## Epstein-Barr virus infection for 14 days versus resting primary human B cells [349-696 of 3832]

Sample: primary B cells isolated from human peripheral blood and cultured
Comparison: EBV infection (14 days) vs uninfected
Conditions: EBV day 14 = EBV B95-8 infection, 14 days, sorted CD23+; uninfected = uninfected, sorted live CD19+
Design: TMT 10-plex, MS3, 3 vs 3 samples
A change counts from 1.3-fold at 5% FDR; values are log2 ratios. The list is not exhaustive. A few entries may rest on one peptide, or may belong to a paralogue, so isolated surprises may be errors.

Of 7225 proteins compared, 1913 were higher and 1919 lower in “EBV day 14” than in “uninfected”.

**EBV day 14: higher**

| gene | description | log2 ratio | same direction in |
| --- | --- | --- | --- |
| BNIP3 | BCL2/adenovirus E1B 19 kDa protein-interacting protein 3 | +2.7 | 2/2 |
| GINS4 | DNA replication complex GINS protein SLD5 | +2.7 | 2/2 |
| POMP | Proteasome maturation protein | +2.7 | 3/3 |
| GMPR | GMP reductase 1 | +2.7 | 3/3 |
| AAK1 | AP2-associated protein kinase 1 | +2.7 | 3/3 |
| FKBP9 | Peptidyl-prolyl cis-trans isomerase FKBP9 | +2.7 | 3/3 |
| BIRC5 | Baculoviral IAP repeat-containing protein 5 | +2.7 | 2/2 |
| CHAF1B | Chromatin assembly factor 1 subunit B | +2.7 | 3/3 |
| CYP51A1 | Lanosterol 14-alpha demethylase | +2.7 | 3/3 |
| MOXD1 | DBH-like monooxygenase protein 1 | +2.7 | 3/3 |
| KIF14 | Kinesin-like protein KIF14 | +2.7 | 3/3 |
| CPM | Carboxypeptidase M | +2.6 | 3/3 |
| ISG15 | Ubiquitin-like protein ISG15 | +2.6 | 3/3 |
| PLOD1 | Procollagen-lysine,2-oxoglutarate 5-dioxygenase 1 | +2.6 | 3/3 |
| CENPK | Centromere protein K | +2.6 | 3/3 |
| BUB1B | Mitotic checkpoint serine/threonine-protein kinase BUB1 beta | +2.6 | 3/3 |
| MCM4 | DNA replication licensing factor MCM4 | +2.6 | 3/3 |
| OTUD7B | OTU domain-containing protein 7B | +2.6 | 3/3 |
| TRIP13 | Pachytene checkpoint protein 2 homolog | +2.6 | 3/3 |
| NQO1 | NAD(P)H dehydrogenase [quinone] 1 | +2.6 | 3/3 |
| KNL1 | Outer kinetochore KNL1 complex subunit KNL1 | +2.6 | 3/3 |
| DYNLT1 | Dynein light chain Tctex-type 1 | +2.6 | 2/2 |
| CEP55 | Centrosomal protein of 55 kDa | +2.6 | 3/3 |
| HIC1 | Hypermethylated in cancer 1 protein | +2.6 | 2/2 |
| ERICH5 | Glutamate-rich protein 5 | +2.6 | 3/3 |
| SCARB1 | Scavenger receptor class B member 1 | +2.6 | 3/3 |
| WDR62 | WD repeat-containing protein 62 | +2.6 | 2/2 |
| RECQL4 | ATP-dependent DNA helicase Q4 | +2.6 | 3/3 |
| TOX2 | TOX high mobility group box family member 2 | +2.6 | 2/2 |
| FKBP11 | Peptidyl-prolyl cis-trans isomerase FKBP11 | +2.6 | 3/3 |
| IFIT3 | Interferon-induced protein with tetratricopeptide repeats 3 | +2.5 | 3/3 |
| DUSP5 | Dual specificity protein phosphatase 5 | +2.5 | 3/3 |
| FASN | Fatty acid synthase | +2.5 | 3/3 |
| BSPRY | B box and SPRY domain-containing protein | +2.5 | 2/2 |
| TUBB2B | Tubulin beta-2B chain | +2.5 | 3/3 |
| HELLS | Lymphoid-specific helicase | +2.5 | 3/3 |
| NPM3 | Nucleoplasmin-3 | +2.5 | 3/3 |
| CENPF | Centromere protein F | +2.5 | 3/3 |
| SLC20A1 | Sodium-dependent phosphate transporter 1 | +2.5 | 3/3 |
| CDC6 | Cell division control protein 6 homolog | +2.5 | 3/3 |
| SPATS2 | Spermatogenesis-associated serine-rich protein 2 | +2.5 | 3/3 |
| PLXNB2 | Plexin-B2 | +2.5 | 3/3 |
| BCL2L12 | Bcl-2-like protein 12 | +2.5 | 2/2 |
| FILIP1L | Filamin A-interacting protein 1-like | +2.5 | 3/3 |
| CCNB1 | G2/mitotic-specific cyclin-B1 | +2.5 | 3/3 |
| AIF1 | Allograft inflammatory factor 1 | +2.5 | 3/3 |
| B3GNT2 | N-acetyllactosaminide beta-1,3-N-acetylglucosaminyltransferase 2 | +2.5 | 2/2 |
| TTK | Dual specificity protein kinase TTK | +2.5 | 3/3 |
| BRCA1 | Breast cancer type 1 susceptibility protein | +2.5 | 3/3 |
| SLC16A1 | Monocarboxylate transporter 1 | +2.5 | 3/3 |
| CKS1B | Cyclin-dependent kinases regulatory subunit 1 | +2.5 | 3/3 |
| PTCD2 | Pentatricopeptide repeat-containing protein 2, mitochondrial | +2.5 | 3/3 |
| TNFSF10 | Tumor necrosis factor ligand superfamily member 10 | +2.5 | 2/2 |
| ECT2 | Protein ECT2 | +2.5 | 2/2 |
| CHAF1A | Chromatin assembly factor 1 subunit A | +2.4 | 3/3 |
| POGLUT2 | Protein O-glucosyltransferase 2 | +2.4 | 3/3 |
| CENPU | Centromere protein U | +2.4 | 3/3 |
| FANCI | Fanconi anemia group I protein | +2.4 | 3/3 |
| ORC6 | Origin recognition complex subunit 6 | +2.4 | 3/3 |
| MCM7 | DNA replication licensing factor MCM7 | +2.4 | 3/3 |
| CCR10 | C-C chemokine receptor type 10 | +2.4 | 2/2 |
| ATAD5 | ATPase family AAA domain-containing protein 5 | +2.4 | 3/3 |
| SGO2 | Shugoshin 2 | +2.4 | 3/3 |
| IFIT1 | Antiviral innate immune response effector IFIT1 | +2.4 | 3/3 |
| KIF23 | Kinesin-like protein KIF23 | +2.4 | 3/3 |
| MOV10 | Helicase MOV-10 | +2.4 | 3/3 |
| LGALS3 | Galectin-3 | +2.4 | 3/3 |
| KNSTRN | Small kinetochore-associated protein | +2.4 | 3/3 |
| POLA2 | DNA polymerase alpha subunit B | +2.4 | 3/3 |
| NUSAP1 | Nucleolar and spindle-associated protein 1 | +2.4 | 3/3 |
| CPNE8 | Copine-8 | +2.4 | 2/2 |
| PFKFB4 | 6-phosphofructo-2-kinase/fructose-2,6-bisphosphatase 4 | +2.4 | 3/3 |
| PAAT | ATPase PAAT | +2.4 | 2/2 |
| MX1 | Interferon-induced GTP-binding protein Mx1 | +2.4 | 3/3 |
| CIP2A | Protein CIP2A | +2.4 | 3/3 |
| PXN | Paxillin | +2.4 | 3/3 |
| MGST2 | Microsomal glutathione S-transferase 2 | +2.4 | 2/2 |
| CKS2 | Cyclin-dependent kinases regulatory subunit 2 | +2.4 | 3/3 |
| FAS | Tumor necrosis factor receptor superfamily member 6 | +2.4 | 3/3 |
| CHAC2 | Glutathione-specific gamma-glutamylcyclotransferase 2 | +2.4 | 2/2 |
| SLC1A4 | Neutral amino acid transporter A | +2.4 | 3/3 |
| CENPM | Centromere protein M | +2.4 | 3/3 |
| RFLNB | Refilin-B | +2.3 | 2/2 |
| NCAPD3 | Condensin-2 complex subunit D3 | +2.3 | 3/3 |
| RACGAP1 | Rac GTPase-activating protein 1 | +2.3 | 3/3 |
| ERO1B | ERO1-like protein beta | +2.3 | 2/2 |
| CENPN | Centromere protein N | +2.3 | 2/2 |
| KIF2C | Kinesin-like protein KIF2C | +2.3 | 3/3 |
| NUCB2 | Nucleobindin-2 | +2.3 | 3/3 |
| RAD51AP1 | RAD51-associated protein 1 | +2.3 | 3/3 |
| EZH2 | Histone-lysine N-methyltransferase EZH2 | +2.3 | 3/3 |
| WDR76 | WD repeat-containing protein 76 | +2.3 | 3/3 |
| DTL | Denticleless protein homolog | +2.3 | 3/3 |
| PLA2G4A | Cytosolic phospholipase A2 | +2.3 | 3/3 |
| MYO6 | Unconventional myosin-VI | +2.3 | 3/3 |
| MELK | Maternal embryonic leucine zipper kinase | +2.3 | 3/3 |
| ENTPD1 | Ectonucleoside triphosphate diphosphohydrolase 1 | +2.3 | 3/3 |
| GIMAP8 | GTPase IMAP family member 8 | +2.3 | 3/3 |
| DNAJC3 | DnaJ homolog subfamily C member 3 | +2.3 | 3/3 |
| MASTL | Serine/threonine-protein kinase greatwall | +2.3 | 3/3 |
| MAP3K20 | Mitogen-activated protein kinase kinase kinase 20 | +2.3 | 3/3 |
| BCAR1 | Breast cancer anti-estrogen resistance protein 1 | +2.3 | 3/3 |
| ASNS | Asparagine synthetase [glutamine-hydrolyzing] | +2.2 | 3/3 |
| TBC1D4 | TBC1 domain family member 4 | +2.2 | 3/3 |
| CLSPN | Claspin | +2.2 | 3/3 |
| SERPINH1 | Serpin H1 | +2.2 | 3/3 |
| GDA | Guanine deaminase | +2.2 | 2/2 |
| APOL2 | Apolipoprotein L2 | +2.2 | 3/3 |
| MTFR2 | Mitochondrial fission regulator 2 | +2.2 | 3/3 |
| MAP1B | Microtubule-associated protein 1B | +2.2 | 3/3 |
| AACS | Acetoacetyl-CoA synthetase | +2.2 | 3/3 |
| CDCA8 | Borealin | +2.2 | 2/2 |
| PDIA5 | Protein disulfide-isomerase A5 | +2.2 | 3/3 |
| CCK | Cholecystokinin | +2.2 | 3/3 |
| SLC39A8 | Metal cation symporter ZIP8 | +2.2 | 2/2 |
| TRIP6 | Thyroid receptor-interacting protein 6 | +2.2 | 3/3 |
| TBC1D8B | TBC1 domain family member 8B | +2.2 | 3/3 |
| UBAP2 | Ubiquitin-associated protein 2 | +2.2 | 3/3 |
| CDK6 | Cyclin-dependent kinase 6 | +2.2 | 2/2 |
| DOCK6 | Dedicator of cytokinesis protein 6 | +2.2 | 3/3 |
| ING2 | Inhibitor of growth protein 2 | +2.2 | 3/3 |
| SLC39A14 | Metal cation symporter ZIP14 | +2.1 | 2/2 |
| CASP6 | Caspase-6 | +2.1 | 3/3 |
| IL4I1 | L-amino-acid oxidase | +2.1 | 3/3 |
| PIK3R6 | Phosphoinositide 3-kinase regulatory subunit 6 | +2.1 | 2/2 |
| MCM2 | DNA replication licensing factor MCM2 | +2.1 | 3/3 |
| EME1 | Structure-specific endonuclease subunit EME1 | +2.1 | 3/3 |
| PHGDH | D-3-phosphoglycerate dehydrogenase | +2.1 | 3/3 |
| SLC25A17 | Peroxisomal membrane protein PMP34 | +2.1 | 3/3 |
| PHF19 | PHD finger protein 19 | +2.1 | 3/3 |
| GNA15 | Guanine nucleotide-binding protein subunit alpha-15 | +2.1 | 3/3 |
| CHTF18 | Chromosome transmission fidelity protein 18 homolog | +2.1 | 3/3 |
| CKB | Creatine kinase B-type | +2.1 | 2/2 |
| MCM6 | DNA replication licensing factor MCM6 | +2.1 | 3/3 |
| PYCR2 | Pyrroline-5-carboxylate reductase 2 | +2.1 | 3/3 |
| SQLE | Squalene monooxygenase | +2.1 | 3/3 |
| RNF181 | E3 ubiquitin-protein ligase RNF181 | +2.1 | 3/3 |
| SNCB | Beta-synuclein | +2.1 | 2/2 |
| SLC38A1 | Sodium-coupled neutral amino acid symporter 1 | +2.1 | 3/3 |
| PSMB6 | Proteasome subunit beta type-6 | +2.1 | 3/3 |
| PROSER2 | Proline and serine-rich protein 2 | +2.1 | 2/2 |
| RBM47 | RNA-binding protein 47 | +2.1 | 3/3 |
| LIME1 | Lck-interacting transmembrane adapter 1 | +2.1 | 2/2 |
| SH3RF3 | E3 ubiquitin-protein ligase SH3RF3 | +2.1 | 2/2 |
| SLC16A3 | Monocarboxylate transporter 4 | +2.1 | 3/3 |
| COA7 | Cytochrome c oxidase assembly factor 7 | +2.1 | 3/3 |
| STMN1 | Stathmin | +2.1 | 3/3 |
| GOLIM4 | Golgi integral membrane protein 4 | +2.1 | 3/3 |
| S100A13 | Protein S100-A13 | +2.1 | 3/3 |
| NCAPH2 | Condensin-2 complex subunit H2 | +2.1 | 3/3 |
| PSAT1 | Phosphoserine aminotransferase | +2.1 | 3/3 |
| BARD1 | BRCA1-associated RING domain protein 1 | +2.1 | 3/3 |
| NCAPG2 | Condensin-2 complex subunit G2 | +2.1 | 3/3 |
| IRF4 | Interferon regulatory factor 4 | +2.0 | 3/3 |
| PSMB5 | Proteasome subunit beta type-5 | +2.0 | 3/3 |
| MZB1 | Marginal zone B- and B1-cell-specific protein | +2.0 | 3/3 |
| CHCHD5 | Coiled-coil-helix-coiled-coil-helix domain-containing protein 5 | +2.0 | 2/2 |
| ADAM9 | Disintegrin and metalloproteinase domain-containing protein 9 | +2.0 | 3/3 |
| UST | Uronyl 2-sulfotransferase | +2.0 | 2/2 |
| EPDR1 | Mammalian ependymin-related protein 1 | +2.0 | 3/3 |
| CPOX | Oxygen-dependent coproporphyrinogen-III oxidase, mitochondrial | +2.0 | 3/3 |
| NUS1 | Dehydrodolichyl diphosphate synthase complex subunit NUS1 | +2.0 | 3/3 |
| RPL22L1 | Ribosomal protein eL22-like | +2.0 | 3/3 |
| DNAJC1 | DnaJ homolog subfamily C member 1 | +2.0 | 3/3 |
| MCOLN2 | Mucolipin-2 | +2.0 | 3/3 |
| FHL3 | Four and a half LIM domains protein 3 | +2.0 | 3/3 |
| MAGED1 | Melanoma-associated antigen D1 | +2.0 | 3/3 |
| SEC11C | Signal peptidase complex catalytic subunit SEC11C | +2.0 | 3/3 |
| HSPB1 | Heat shock protein beta-1 | +2.0 | 3/3 |
| SIL1 | Nucleotide exchange factor SIL1 | +2.0 | 3/3 |
| CENPL | Centromere protein L | +2.0 | 3/3 |
| TIPIN | TIMELESS-interacting protein | +2.0 | 3/3 |
| LDHA | L-lactate dehydrogenase A chain | +2.0 | 3/3 |
| DESI1 | Desumoylating isopeptidase 1 | +2.0 | 3/3 |

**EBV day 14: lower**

| symbol | name | log2 ratio | same direction in |
| --- | --- | --- | --- |
| MOB3B | MOB kinase activator 3B | -1.9 | 3/3 |
| CCSAP | Centriole, cilia and spindle-associated protein | -1.9 | 2/2 |
| RCSD1 | CapZ-interacting protein | -1.9 | 3/3 |
| CD19 | B-lymphocyte antigen CD19 | -1.9 | 3/3 |
| C19orf53 | Leydig cell tumor 10 kDa protein homolog | -1.9 | 3/3 |
| SMUG1 | Single-strand selective monofunctional uracil DNA glycosylase | -1.9 | 2/2 |
| CRLF3 | Cytokine receptor-like factor 3 | -1.9 | 3/3 |
| MYO1B | Unconventional myosin-Ib | -1.9 | 3/3 |
| POC1B | POC1 centriolar protein homolog B | -1.9 | 3/3 |
| ABCB1 | ATP-dependent translocase ABCB1 | -1.9 | 3/3 |
| ARHGEF18 | Rho guanine nucleotide exchange factor 18 | -1.9 | 3/3 |
| ALDH5A1 | Succinate-semialdehyde dehydrogenase, mitochondrial | -1.9 | 3/3 |
| H2BC18 | Histone H2B type 2-F | -1.9 | 3/3 |
| ITPKB | Inositol-trisphosphate 3-kinase B | -1.9 | 3/3 |
| ZNF532 | Zinc finger protein 532 | -1.8 | 2/2 |
| IKBKE | Inhibitor of nuclear factor kappa-B kinase subunit epsilon | -1.8 | 2/2 |
| FGR | Tyrosine-protein kinase Fgr | -1.8 | 3/3 |
| ZFY | Zinc finger Y-chromosomal protein | -1.8 | 2/2 |
| TSTD1 | Thiosulfate:glutathione sulfurtransferase | -1.8 | 3/3 |
| ZNF652 | Zinc finger protein 652 | -1.8 | 3/3 |
| COQ8A | Atypical kinase COQ8A, mitochondrial | -1.8 | 3/3 |
| USP24 | Ubiquitin carboxyl-terminal hydrolase 24 | -1.8 | 3/3 |
| STX7 | Syntaxin-7 | -1.8 | 3/3 |
| HMGB1 | High mobility group protein B1 | -1.8 | 3/3 |
| DCXR | L-xylulose reductase | -1.8 | 3/3 |
| TMLHE | Trimethyllysine dioxygenase, mitochondrial | -1.8 | 2/2 |
| RGS19 | Regulator of G-protein signaling 19 | -1.8 | 3/3 |
| VMAC | Vimentin-type intermediate filament-associated coiled-coil protein | -1.8 | 2/2 |
| PYCR3 | Pyrroline-5-carboxylate reductase 3 | -1.8 | 3/3 |
| FBP1 | Fructose-1,6-bisphosphatase 1 | -1.8 | 3/3 |
| SERPINB1 | Leukocyte elastase inhibitor | -1.8 | 3/3 |
| AGO1 | Protein argonaute-1 | -1.8 | 3/3 |
| ARHGDIB | Rho GDP-dissociation inhibitor 2 | -1.8 | 3/3 |
| IKZF1 | DNA-binding protein Ikaros | -1.8 | 3/3 |
| AIDA | Axin interactor, dorsalization-associated protein | -1.8 | 3/3 |
| ADK | Adenosine kinase | -1.8 | 3/3 |
| ZNF331 | Zinc finger protein 331 | -1.8 | 2/2 |
| CEP120 | Centrosomal protein of 120 kDa | -1.8 | 3/3 |
| PCIF1 | mRNA (2'-O-methyladenosine-N(6)-)-methyltransferase | -1.8 | 3/3 |
| LAGE3 | EKC/KEOPS complex subunit LAGE3 | -1.8 | 3/3 |
| BIN1 | Myc box-dependent-interacting protein 1 | -1.8 | 3/3 |
| ARL8A | ADP-ribosylation factor-like protein 8A | -1.8 | 3/3 |
| TMBIM1 | Protein lifeguard 3 | -1.8 | 2/2 |
| TMA7 | Translation machinery-associated protein 7 | -1.8 | 3/3 |
| MDM1 | Nuclear protein MDM1 | -1.8 | 3/3 |
| SNRK | SNF-related serine/threonine-protein kinase | -1.8 | 3/3 |
| CRYL1 | Lambda-crystallin homolog | -1.8 | 3/3 |
| CASP8 | Caspase-8 | -1.8 | 3/3 |
| SYK | Tyrosine-protein kinase SYK | -1.8 | 3/3 |
| CUTC | Copper homeostasis protein cutC homolog | -1.7 | 3/3 |
| JADE2 | E3 ubiquitin-protein ligase Jade-2 | -1.7 | 3/3 |
| LYN | Tyrosine-protein kinase Lyn | -1.7 | 3/3 |
| TSPO | Translocator protein | -1.7 | 3/3 |
| HIP1R | Huntingtin-interacting protein 1-related protein | -1.7 | 3/3 |
| ECE1 | Endothelin-converting enzyme 1 | -1.7 | 3/3 |
| PHYKPL | 5-phosphohydroxy-L-lysine phospho-lyase | -1.7 | 3/3 |
| DGUOK | Deoxyguanosine kinase, mitochondrial | -1.7 | 3/3 |
| IRS1 | Insulin receptor substrate 1 | -1.7 | 2/2 |
| PRKAG2 | 5'-AMP-activated protein kinase subunit gamma-2 | -1.7 | 2/2 |
| ARB2A | Cotranscriptional regulator ARB2A | -1.7 | 2/2 |
| TCEAL5 | Transcription elongation factor A protein-like 5 | -1.7 | 3/3 |
| DERPC | Decreased expression in renal and prostate cancer protein | -1.7 | 3/3 |
| H2AX | Histone H2AX | -1.7 | 3/3 |
| BCL11A | BCL11 transcription factor A | -1.7 | 3/3 |
| CEP57 | Centrosomal protein of 57 kDa | -1.7 | 3/3 |
| SP2 | Transcription factor Sp2 | -1.7 | 3/3 |
| NOTCH2 | Neurogenic locus notch homolog protein 2 | -1.7 | 2/2 |
| AFF4 | AF4/FMR2 family member 4 | -1.7 | 3/3 |
| TERF1 | Telomeric repeat-binding factor 1 | -1.7 | 3/3 |
| MACROH2A1 | Core histone macro-H2A.1 | -1.7 | 3/3 |
| IL16 | Pro-interleukin-16 | -1.7 | 3/3 |
| ITGAX | Integrin alpha-X | -1.7 | 2/2 |
| PLEKHF2 | Pleckstrin homology domain-containing family F member 2 | -1.7 | 3/3 |
| FMNL1 | Formin-like protein 1 | -1.7 | 3/3 |
| PRKCB | Protein kinase C beta type | -1.7 | 3/3 |
| PACS1 | Phosphofurin acidic cluster sorting protein 1 | -1.7 | 3/3 |
| STX3 | Syntaxin-3 | -1.7 | 3/3 |
| S100A6 | Protein S100-A6 | -1.7 | 3/3 |
| MORC3 | MORC family CW-type zinc finger protein 3 | -1.7 | 3/3 |
| PHC3 | Polyhomeotic-like protein 3 | -1.7 | 3/3 |
| HACE1 | E3 ubiquitin-protein ligase HACE1 | -1.7 | 3/3 |
| H3C1 | Histone H3.1 | -1.7 | 3/3 |
| CMAS | N-acylneuraminate cytidylyltransferase | -1.7 | 3/3 |
| LIMD2 | LIM domain-containing protein 2 | -1.7 | 3/3 |
| TSPAN33 | Tetraspanin-33 | -1.7 | 2/2 |
| ZNF446 | Zinc finger protein 446 | -1.7 | 3/3 |
| ITGB3 | Integrin beta-3 | -1.7 | 3/3 |
| TPP1 | Tripeptidyl-peptidase 1 | -1.7 | 3/3 |
| ARHGAP4 | Rho GTPase-activating protein 4 | -1.7 | 3/3 |
| SCRN1 | Secernin-1 | -1.7 | 3/3 |
| ADCY7 | Adenylate cyclase type 7 | -1.7 | 3/3 |
| OSTM1 | Osteopetrosis-associated transmembrane protein 1 | -1.7 | 3/3 |
| P2RY10 | Putative P2Y purinoceptor 10 | -1.7 | 2/2 |
| ZNF268 | Zinc finger protein 268 | -1.7 | 3/3 |
| EHD3 | EH domain-containing protein 3 | -1.7 | 3/3 |
| GABPB2 | GA-binding protein subunit beta-2 | -1.7 | 3/3 |
| YWHAZ | 14-3-3 protein zeta/delta | -1.6 | 3/3 |
| RUBCNL | Protein associated with UVRAG as autophagy enhancer | -1.6 | 2/2 |
| GANC | Neutral alpha-glucosidase C | -1.6 | 3/3 |
| ABRAXAS1 | BRCA1-A complex subunit Abraxas 1 | -1.6 | 3/3 |
| CGGBP1 | CGG triplet repeat-binding protein 1 | -1.6 | 3/3 |
| CAST | Calpastatin | -1.6 | 3/3 |
| SNAPIN | SNARE-associated protein Snapin | -1.6 | 2/2 |
| EPB41L3 | Band 4.1-like protein 3 | -1.6 | 3/3 |
| CEP135 | Centrosomal protein of 135 kDa | -1.6 | 3/3 |
| BACH1 | Transcription regulator protein BACH1 | -1.6 | 3/3 |
| CFAP418 | Cilia- and flagella-associated protein 418 | -1.6 | 3/3 |
| H1-5 | Histone H1.5 | -1.6 | 3/3 |
| FN1 | Fibronectin | -1.6 | 3/3 |
| ALAD | Delta-aminolevulinic acid dehydratase | -1.6 | 3/3 |
| PITPNM1 | Membrane-associated phosphatidylinositol transfer protein 1 | -1.6 | 3/3 |
| LY9 | T-lymphocyte surface antigen Ly-9 | -1.6 | 3/3 |
| H4C1 | Histone H4 | -1.6 | 3/3 |
| IRF8 | Interferon regulatory factor 8 | -1.6 | 3/3 |
| GLIPR2 | Golgi-associated plant pathogenesis-related protein 1 | -1.6 | 3/3 |
| ING1 | Inhibitor of growth protein 1 | -1.6 | 3/3 |
| VEZF1 | Vascular endothelial zinc finger 1 | -1.6 | 3/3 |
| THAP1 | THAP domain-containing protein 1 | -1.6 | 2/2 |
| CXXC5 | CXXC-type zinc finger protein 5 | -1.6 | 3/3 |
| APEX1 | DNA repair nuclease/redox regulator APEX1 | -1.6 | 3/3 |
| IBA57 | Iron-sulfur cluster assembly factor IBA57, mitochondrial | -1.6 | 3/3 |
| ZBTB14 | Zinc finger and BTB domain-containing protein 14 | -1.6 | 3/3 |
| HLA-DMB | HLA class II histocompatibility antigen, DM beta chain | -1.6 | 3/3 |
| GRAP | GRB2-related adapter protein | -1.6 | 3/3 |
| DNPEP | Aspartyl aminopeptidase | -1.6 | 3/3 |
| FCHSD1 | F-BAR and double SH3 domains protein 1 | -1.6 | 3/3 |
| CAT | Catalase | -1.6 | 3/3 |
| CAPN2 | Calpain-2 catalytic subunit | -1.6 | 3/3 |
| SIK3 | Serine/threonine-protein kinase SIK3 | -1.6 | 3/3 |
| DPYSL2 | Dihydropyrimidinase-related protein 2 | -1.6 | 3/3 |
| CHMP7 | Charged multivesicular body protein 7 | -1.6 | 3/3 |
| RIPOR1 | Rho family-interacting cell polarization regulator 1 | -1.6 | 3/3 |
| SFXN3 | Sideroflexin-3 | -1.6 | 3/3 |
| PARP1 | Poly [ADP-ribose] polymerase 1 | -1.6 | 3/3 |
| MAP2K3 | Dual specificity mitogen-activated protein kinase kinase 3 | -1.6 | 3/3 |
| MAP2 | Microtubule-associated protein 2 | -1.6 | 3/3 |
| LPP | Lipoma-preferred partner | -1.6 | 2/2 |
| MPLKIP | M-phase-specific PLK1-interacting protein | -1.6 | 2/2 |
| SP140 | Nuclear body protein SP140 | -1.6 | 3/3 |
| MAPK13 | Mitogen-activated protein kinase 13 | -1.6 | 3/3 |
| ZNF865 | Zinc finger protein 865 | -1.6 | 3/3 |
| NAIF1 | Nuclear apoptosis-inducing factor 1 | -1.6 | 2/2 |
| PTDSS1 | Phosphatidylserine synthase 1 | -1.6 | 3/3 |
| FAM107B | Protein FAM107B | -1.6 | 3/3 |
| SLC25A42 | Mitochondrial coenzyme A transporter SLC25A42 | -1.6 | 2/2 |
| KYNU | Kynureninase | -1.6 | 3/3 |
| CBX1 | Chromobox protein homolog 1 | -1.6 | 2/2 |
| GFER | FAD-linked sulfhydryl oxidase ALR | -1.6 | 3/3 |
| GPSM3 | G-protein-signaling modulator 3 | -1.6 | 2/2 |
| AFF3 | AF4/FMR2 family member 3 | -1.6 | 3/3 |
| CYBC1 | Cytochrome b-245 chaperone 1 | -1.6 | 3/3 |
| KLHL14 | Kelch-like protein 14 | -1.6 | 2/2 |
| GLUD1 | Glutamate dehydrogenase 1, mitochondrial | -1.6 | 3/3 |
| RP2 | Protein XRP2 | -1.6 | 3/3 |
| NR4A3 | Nuclear receptor subfamily 4 group A member 3 | -1.6 | 2/2 |
| ZSCAN26 | Zinc finger and SCAN domain-containing protein 26 | -1.6 | 3/3 |
| DDHD2 | Triacylglycerol hydrolase DDHD2 | -1.6 | 3/3 |
| TRAF3IP3 | TRAF3-interacting JNK-activating modulator | -1.6 | 3/3 |
| RCN2 | Reticulocalbin-2 | -1.6 | 3/3 |
| HIVEP2 | Transcription factor HIVEP2 | -1.6 | 3/3 |
| ITGAM | Integrin alpha-M | -1.6 | 3/3 |
| APOBEC3F | DNA dC->dU-editing enzyme APOBEC-3F | -1.6 | 2/2 |
| CCR6 | C-C chemokine receptor type 6 | -1.6 | 3/3 |
| KYAT1 | Kynurenine--oxoglutarate transaminase 1 | -1.5 | 3/3 |
| DMAC2L | ATP synthase subunit s, mitochondrial | -1.5 | 3/3 |
| BCL2 | Apoptosis regulator Bcl-2 | -1.5 | 3/3 |
| HDDC3 | Guanosine-3',5'-bis(diphosphate) 3'-pyrophosphohydrolase MESH1 | -1.5 | 3/3 |
| TAPT1 | Transmembrane anterior posterior transformation protein 1 homolog | -1.5 | 3/3 |
| GLOD4 | Glyoxalase domain-containing protein 4 | -1.5 | 3/3 |
| ARHGAP27 | Rho GTPase-activating protein 27 | -1.5 | 2/2 |
| C1orf198 | Uncharacterized protein C1orf198 | -1.5 | 3/3 |
| CDK14 | Cyclin-dependent kinase 14 | -1.5 | 3/3 |
| CENPC | Centromere protein C | -1.5 | 3/3 |
| ANTXR2 | Anthrax toxin receptor 2 | -1.5 | 3/3 |